Title: Protein FAM193A (Fam193a) in Mus musculus

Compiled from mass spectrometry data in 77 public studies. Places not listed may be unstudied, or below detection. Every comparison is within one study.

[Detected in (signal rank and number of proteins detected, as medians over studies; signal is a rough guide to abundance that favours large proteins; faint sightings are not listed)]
induced regulatory T cells [rank 1400 of 3800 (1 study)]
MIN6 cells [rank 3000 of 8300 (1 study)]
spermatogonia [rank 2800 of 5900 (2 studies, 2400 to 3300)]
somites [rank 3200 of 7500 (1 study)]
head [rank 2900 of 5800 (1 study)]
anterior presomitic mesoderm [rank 3300 of 7500 (1 study)]
posterior presomitic mesoderm [rank 3300 of 7400 (1 study)]
MH22a cells [rank 3000 of 6300 (1 study)]
activated CD4+ T cells [rank 2800 of 4800 (1 study)]
late 2-cell embryo [rank 3000 of 5200 (2 studies, 2900 to 3000)]
mini-oocytes [rank 3200 of 6000 (1 study)]
retina [rank 3500 of 7300 (3 studies, 3300 to 4500)]
spermatocytes [rank 3500 of 7000 (1 study)]
B cells [rank 3600 of 7500 (1 study)]
cortical neurons [rank 3600 of 7000 (2 studies, 3400 to 3700)]
embryo head [rank 3700 of 7400 (1 study)]
NIH-3T3 cells [rank 3400 of 6200 (2 studies, 3100 to 3700)]
E0771 cells [rank 3300 of 6000 (1 study)]
natural killer cells [rank 2900 of 4600 (1 study)]
mIMCD3 cells [rank 3200 of 5400 (1 study)]
blood progenitor cells [rank 4000 of 8300 (1 study)]
full-grown oocytes [rank 2900 of 4200 (1 study)]
ML-1 cells [rank 3700 of 7000 (1 study)]
B16-F10 cells [rank 3800 of 7400 (1 study)]
embryonic fibroblasts [rank 3600 of 6500 (5 studies, 2800 to 4300)]
embryonic stem cells [rank 3600 of 6200 (10 studies, middle half 3300 to 4300)]
MII oocytes [rank 3400 of 5200 (2 studies, 3200 to 3700)]
embryonic cerebral cortex [rank 3700 of 6200 (2 studies, 3000 to 4500)]
embryo [rank 3600 of 5700 (1 study)]
neocortex [rank 3500 of 5100 (1 study)]
Th2 cells [rank 4200 of 7200 (1 study)]
pluripotent stem cells [rank 4200 of 7000 (1 study)]
bone marrow inflammatory monocytes [rank 4300 of 6700 (1 study)]
MutuDC cells [rank 4300 of 6400 (1 study)]
round spermatids [rank 4500 of 7000 (1 study)]
CD8+ T cells [rank 4800 of 7300 (2 studies, 4300 to 5200)]
striatum [rank 5500 of 8800 (1 study)]
brain [rank 5900 of 9400 (3 studies, 4400 to 6500)]
primary neurons [rank 5900 of 9200 (1 study)]
glomeruli [rank 6100 of 9700 (1 study)]
hepatoma cells [rank 5800 of 8600 (1 study)]
testis [rank 6300 of 9600 (2 studies, 5900 to 6800)]
liver [rank 7400 of 11000 (1 study)]

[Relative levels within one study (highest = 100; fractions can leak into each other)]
fractions of neural stem cells: cytosol 100, whole 87, nucleus 39

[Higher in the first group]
primary B cells from mouse lymph nodes | activated vs naive | quantified only in Activated control (n=3)
CD19+ B cells sorted from lymph nodes of adult C57BL/6 mice | LPS and IL-4 (24 h) vs naive | 5.1-fold (n=3)
EpCAM+ colonic epithelial cells sorted from distal colon of C57BL/6 mice | wild-type C. rodentium-attached cells (6 dpi) vs uninfected | 1.3-fold (n=3)
intestinal epithelial cells isolated from the colon of mice | wild-type Citrobacter rodentium infection vs uninfected | 1.5-fold (n=2)
liver of tunicamycin-treated C57BL/6 mice | anti-GPIbalpha platelet depletion vs isotype antibody control, both with tunicamycin | 5.2-fold (n=6)
oocytes isolated from mouse ovaries | postnatal day 5 vs day 2 | 2.1-fold (n=6)
sorted male germ cells from mouse testis | early pachytene vs zygotene spermatocytes | 1.7-fold (n=3)

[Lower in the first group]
brown adipose tissue of adult mice | germline Ucp1 knockout vs wild type | 1.5-fold (n=8)
cultured early preimplantation embryos of mice | cycloheximide (12 h) vs untreated (12 h) | quantified only in Control 12 h (n=2)
liver of male C57BL/6 mice | NPLC0393 vs no NPLC0393, both with CCl4 | 1.3-fold (n=3)
sorted male germ cells from mouse testis | zygotene vs leptotene spermatocytes | 2.5-fold (n=3)

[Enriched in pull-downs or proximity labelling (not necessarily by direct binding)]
streptavidin pull-downs of biotinylated proteins from cultured mouse embryonic cortical neurons | Myc-BirA*-TRIM67 deltaRING pull-down vs Myc-BirA* alone | 2.3-fold (n=2)
streptavidin pull-downs of BirA*-fusion proximity labeling in mouse embryonic fibroblasts (MEFs) | BirA*-Roquin-1 pull-down vs BirA* alone | 7.8-fold (n=4)
TurboGFP-Trap pull-downs from mouse IBA brown pre-adipocyte cells with doxycycline-inducible tGFP constructs | TRIB3-tGFP pull-down vs tGFP alone | quantified only in TRIB3-tGFP (n=3)

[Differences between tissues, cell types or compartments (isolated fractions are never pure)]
mouse neural stem cells | nucleus vs whole cell input | 2.2-fold lower (n=4)
mouse neural stem cells | nucleus vs cytosol | 2.5-fold lower (n=4)

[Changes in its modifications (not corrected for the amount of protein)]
S1136 phosphorylation (Q8CGI1): mouse 3T3-L1 adipocytes differentiated in culture | insulin (100 nM, 10 min) vs no insulin, in control cells | 2.7-fold higher (n=6)
S1136 phosphorylation (Q8CGI1): Erk1-knockout, Erk2-null mouse embryonic stem cells expressing analogue-sensitive Erk2 Q103A and inducible cRAF-ErT2 | 4OHT induction of cRAF-ErT2 (2 h) vs non-induced, both with DMSO | 1.7-fold higher (n=3)
S1151 phosphorylation (Q8CGI1): mouse 3T3-L1 adipocytes differentiated in culture | chronic insulin vs untreated, both insulin-stimulated | 1.8-fold higher (n=4)
S1151 phosphorylation (Q8CGI1): cultured hippocampal neurons from mouse embryos (DIV21) | high KCl (56 mM, 5 min) vs low KCl (5.6 mM, 5 min) | 2-fold lower (n=4)
S1151 phosphorylation (Q8CGI1): mouse NIH3T3 cell clones stably expressing human Erk1 | day 3 vs day 1 after plating, Erk1 R84H | 4.8-fold lower (n=3)
S1172 phosphorylation (Q8CGI1): cultured hippocampal neurons from mouse embryos (DIV21) | high KCl (56 mM, 5 min) vs low KCl (5.6 mM, 5 min) | 1.4-fold higher (n=4)
S1437 phosphorylation (M0QWZ1): mouse embryonic stem cells (E14TG2a) differentiated towards epiblast-like cells | 72 h of epiblast-like cell induction vs untreated | 3.8-fold lower (n=4)
S293 phosphorylation (Q8CGI1): mouse 3T3-L1 adipocytes differentiated in culture | chronic insulin vs untreated, both insulin-stimulated | 1.6-fold higher (n=4)
S293 phosphorylation (Q8CGI1): Erk1-knockout, Erk2-null mouse embryonic stem cells expressing analogue-sensitive Erk2 Q103A and inducible cRAF-ErT2 | 4OHT induction of cRAF-ErT2 (2 h) vs non-induced, both with DMSO | 1.9-fold higher (n=3)
S293 phosphorylation (Q8CGI1): Erk1-knockout, Erk2-null mouse embryonic stem cells expressing analogue-sensitive Erk2 Q103A and inducible cRAF-ErT2 | 1-NM-PP1 vs DMSO pretreatment, both with 4OHT induction | 1.7-fold lower (n=3)
S302 phosphorylation (Q8CGI1): Erk1-knockout, Erk2-null mouse embryonic stem cells expressing analogue-sensitive Erk2 Q103A and inducible cRAF-ErT2 | 4OHT induction of cRAF-ErT2 (2 h) vs non-induced, both with DMSO | 7.2-fold higher (n=3)
S302 phosphorylation (Q8CGI1): Erk1-knockout, Erk2-null mouse embryonic stem cells expressing analogue-sensitive Erk2 Q103A and inducible cRAF-ErT2 | 1-NM-PP1 vs DMSO pretreatment, both with 4OHT induction | 3.9-fold lower (n=3)
S579 phosphorylation (M0QWZ1): quiescent primary lung fibroblasts from mice, grown to confluence in culture | 32 °C vs 37 °C, both in 350 mOsm/l medium | 1.3-fold higher (n=2)
S648 phosphorylation (Q8CGI1): mouse 3T3-L1 adipocytes differentiated in culture | insulin (100 nM, 10 min) vs no insulin, in control cells | 6.6-fold higher (n=6)
S648 phosphorylation (Q8CGI1): mouse 3T3-L1 adipocytes differentiated in culture | insulin (100 nM, 10 min) vs no insulin, in dexamethasone-treated cells | 6.3-fold higher (n=4)
S648 phosphorylation (Q8CGI1): mouse 3T3-L1 adipocytes differentiated in culture | insulin (100 nM, 10 min) vs no insulin, in TNF-treated cells | 3-fold higher (n=4)
S648 phosphorylation (Q8CGI1): mouse 3T3-L1 adipocytes differentiated in culture | insulin (100 nM, 10 min) vs no insulin, in MPQ-treated cells | 8.1-fold higher (n=4); this study has 3 more such comparisons
S648 phosphorylation (Q8CGI1): ULK1/ULK2 double knockout mouse embryonic fibroblasts | HBSS starvation (1 h) vs fed DMEM, in ULK1-re-expressing cells | 1.8-fold lower (n=5)
S683 phosphorylation (Q8CGI1): mouse Ba/F3 pro-B cells expressing JAK2 | JAK2 V617F vs wild-type JAK2, both untreated | 1.8-fold higher (n=4)
S683 phosphorylation (Q8CGI1): mouse Ba/F3 pro-B cells expressing JAK2 V617F | MEK inhibitor vs DMSO | 2.8-fold lower (n=4)
S688 phosphorylation (Q8CGI1): mouse Ba/F3 pro-B cells expressing JAK2 | JAK2 V617F vs wild-type JAK2, both untreated | 2.3-fold higher (n=4)
S958 phosphorylation (M0QWZ1): mouse embryonic stem cells (E14TG2a) differentiated towards epiblast-like cells | 30 min of epiblast-like cell induction vs untreated | 3.9-fold higher (n=4)
S958 phosphorylation (M0QWZ1): mouse embryonic stem cells (E14TG2a) differentiated towards epiblast-like cells | 1 h of epiblast-like cell induction vs untreated | 4.8-fold higher (n=4)
S958 phosphorylation (UID100480): mouse IB10 embryonic stem cells | 0.1 Gy X-rays vs unirradiated, 0.5 h after irradiation | 5.1-fold lower (n=6)
S958 phosphorylation (UID100480): mouse IB10 embryonic stem cells | 1 Gy X-rays vs unirradiated, 0.5 h after irradiation | 4.4-fold lower (n=6)
S969 phosphorylation (M0QWZ1): mouse embryonic stem cells (E14TG2a) differentiated towards epiblast-like cells | 30 min of epiblast-like cell induction vs untreated | 4.2-fold higher (n=4)
S969 phosphorylation (M0QWZ1): mouse embryonic stem cells (E14TG2a) differentiated towards epiblast-like cells | 1 h of epiblast-like cell induction vs untreated | 4.7-fold higher (n=4)
S974 phosphorylation (M0QWZ1): mouse embryonic stem cells (E14TG2a) differentiated towards epiblast-like cells | 30 min of epiblast-like cell induction vs untreated | 4.3-fold higher (n=4)
S974 phosphorylation (M0QWZ1): mouse embryonic stem cells (E14TG2a) differentiated towards epiblast-like cells | 1 h of epiblast-like cell induction vs untreated | 4.2-fold higher (n=4)